# Medial forebrain bundle proteome in 6-OHDA-lesioned, sham-grafted mice [1-210 of 1475]

Mice were lesioned on one side with 6-hydroxydopamine injected into the substantia nigra, which destroys dopaminergic neurons. A week later they were given a vehicle injection into the nigra instead of embryonic cells. The medial forebrain bundle, the fibre tract that carries nigrostriatal dopaminergic axons, was punched seven days later.

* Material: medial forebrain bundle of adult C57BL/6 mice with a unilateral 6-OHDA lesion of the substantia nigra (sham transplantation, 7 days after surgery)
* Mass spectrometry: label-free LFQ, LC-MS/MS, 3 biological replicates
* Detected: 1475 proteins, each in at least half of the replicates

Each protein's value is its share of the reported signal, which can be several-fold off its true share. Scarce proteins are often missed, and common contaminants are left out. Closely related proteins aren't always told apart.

Tuba1b: 44000 ppm; Tubb4b: 41000 ppm; Atp1a3: 31000 ppm; Actg1: 27000 ppm; Dpysl2: 21000 ppm; Plp1: 19000 ppm; Gapdh: 18000 ppm; Atp5f1b: 17000 ppm; Ckb: 14000 ppm; Cnp: 12000 ppm; Pkm: 11000 ppm; Hspa8: 11000 ppm; Tubb2a: 11000 ppm; Sptan1: 11000 ppm; Mbp: 10000 ppm; Cltc: 10000 ppm; Atp5f1a: 10000 ppm; Stxbp1: 8600 ppm; Ywhae: 8100 ppm; Mdh2: 7800 ppm; Slc25a4: 7600 ppm; Eno2: 7500 ppm; Ywhaz: 7500 ppm; Sptbn1: 7300 ppm.
Aco2: 7300 ppm; Atp1b1: 6900 ppm; Aldoa: 6300 ppm; Calm3/Calm2/Calm1: 5700 ppm; Hsp90aa1: 5600 ppm; Aldoc: 5600 ppm; Tubb3: 5500 ppm; Atp1a2: 5300 ppm; Mdh1: 5300 ppm; Eno1: 5300 ppm; Vdac1: 5200 ppm; Tpi1: 5200 ppm; Got2: 5100 ppm; Syn1: 5100 ppm; Ppia: 5000 ppm; Glul: 5000 ppm; Ldhb: 4800 ppm; Basp1: 4700 ppm; Abat: 4300 ppm; Stx1b: 4300 ppm; Got1: 4300 ppm; Pebp1: 4200 ppm; Nefm: 4000 ppm; Nefl: 4000 ppm.
Gnao1: 3900 ppm; Actc1/Acta1: 3900 ppm; Gdi1: 3800 ppm; Tubb5: 3800 ppm; Pgk1: 3700 ppm; Uchl1: 3700 ppm; Ina: 3700 ppm; Hk1: 3600 ppm; Slc1a2: 3500 ppm; Glud1: 3500 ppm; Dnm1: 3400 ppm; Atp6v1a: 3400 ppm; Syn2: 3300 ppm; Gpi: 3100 ppm; Nsf: 3100 ppm; Uqcrc1: 3100 ppm; Hsp90ab1: 3100 ppm; Pgam1: 3100 ppm; Cfl1: 3000 ppm; Snap25: 2900 ppm; Tubb4a: 2800 ppm; Eef1a1: 2800 ppm; Tuba1a/Tuba3a: 2800 ppm; Hspd1: 2800 ppm.
Tuba4a: 2800 ppm; Gnb2: 2800 ppm; Ncam1: 2700 ppm; Slc25a3: 2700 ppm; Dync1h1: 2700 ppm; Idh3a: 2700 ppm; Ywhag: 2700 ppm; Uqcrc2: 2700 ppm; Ap2b1: 2700 ppm; Ywhaq: 2600 ppm; Slc1a3: 2600 ppm; Ckmt1: 2600 ppm; Thy1: 2500 ppm; Map2: 2400 ppm; Ndrg2: 2300 ppm; Gdi2: 2200 ppm; Gnb1: 2200 ppm; Ywhab: 2100 ppm; Slc25a12: 2100 ppm; Slc6a11: 2000 ppm; Camk2a: 2000 ppm; Gnai2: 2000 ppm; Arf1/Arf3/Arf2: 1900 ppm; Slc25a5: 1900 ppm.
Atp6v1b2: 1900 ppm; Crmp1: 1900 ppm; Mog: 1800 ppm; Map1a: 1800 ppm; Vdac2: 1800 ppm; Ap2a1: 1800 ppm; Cs: 1800 ppm; Mtco2: 1800 ppm; Vsnl1: 1800 ppm; Atp5po: 1800 ppm; Gpm6a: 1800 ppm; Pygb: 1800 ppm; Tkt: 1700 ppm; Prdx5: 1700 ppm; Alb: 1700 ppm; Tnr: 1700 ppm; Map6: 1700 ppm; Cntn1: 1700 ppm; Ndufs1: 1700 ppm; Cd81: 1700 ppm; Cox4i1: 1700 ppm; Atp5pd: 1700 ppm; Uba1: 1700 ppm; Sod1: 1600 ppm.
Prdx6: 1600 ppm; Pdhb: 1600 ppm; Vcp: 1600 ppm; Prdx1: 1600 ppm; Ca2: 1600 ppm; H4c1: 1600 ppm; Gstm1: 1500 ppm; Rab3a: 1500 ppm; Map1b: 1500 ppm; Atp1b2: 1500 ppm; Epb41l3: 1500 ppm; Calb2: 1500 ppm; Pacsin1: 1500 ppm; Syt1: 1400 ppm; Pdha1: 1400 ppm; Sirt2: 1400 ppm; Sucla2: 1400 ppm; Hspa4: 1400 ppm; Cox6b1: 1400 ppm; Atp6v0a1: 1400 ppm; Pcsk1n: 1300 ppm; Ppp2r1a: 1300 ppm; H2ac12/H2aj/H2ac15/…: 1300 ppm; Arhgdia: 1300 ppm.
Gstp1/Gstp2: 1300 ppm; Fkbp1a: 1300 ppm; Syp: 1300 ppm; Snap91: 1300 ppm; Ppp3ca: 1300 ppm; Atp6v0d1: 1300 ppm; Acat1: 1200 ppm; Ube2v1: 1200 ppm; Myh10: 1200 ppm; Nme1: 1200 ppm; Atp5f1c: 1200 ppm; Ank2: 1200 ppm; Snca: 1200 ppm; Septin7: 1200 ppm; Hist1h2bp/H2bc12/H2bc4/…: 1200 ppm; Ncdn: 1200 ppm; Dbi: 1200 ppm; Atp2b1: 1200 ppm; Pfkm: 1200 ppm; Aldh5a1: 1100 ppm; Acot7: 1100 ppm; Vamp2: 1100 ppm; Dld: 1100 ppm; Ldha: 1100 ppm.
Atp1a1: 1100 ppm; Gfap: 1100 ppm; Rab6b: 1100 ppm; Ywhah: 1100 ppm; Napb: 1100 ppm; Mapt: 1100 ppm; Qdpr: 1100 ppm; Cycs: 1100 ppm; Sh3gl2: 1000 ppm; Hnrnpa2b1: 1000 ppm; Atp6v1e1: 970 ppm; Sdha: 970 ppm; Hspa9: 960 ppm; Pdia3: 960 ppm; Wdr1: 960 ppm; Pgm1: 950 ppm; Immt: 950 ppm; Idh3g: 950 ppm; Stip1: 950 ppm; Camk2b: 950 ppm; Synj1: 940 ppm; Septin6: 940 ppm; Dlat: 940 ppm; Vdac3: 930 ppm.
Ogdh: 930 ppm; Rac1/Rac3/Rac2: 930 ppm; Tppp: 910 ppm; Ndufa4: 910 ppm; Atp2a2: 910 ppm; Dnm1l: 900 ppm; Sod2: 900 ppm; Fh: 900 ppm; Mif: 890 ppm; Ndufv1: 890 ppm; Pfkp: 890 ppm; Cyc1: 890 ppm; Cand1: 890 ppm; Hnrnpk: 880 ppm; Vat1l: 870 ppm; Dpysl5: 870 ppm; Rtn1: 860 ppm; Atp6v1h: 860 ppm.

Alongside neuronal cytoskeletal and energy-metabolism proteins, myelin proteins Plp1, Cnp and Mbp and the astrocyte proteins Glul and Atp1a2 are prominent, consistent with a fibre-tract region. Hemoglobin chains indicate blood retained in the tissue.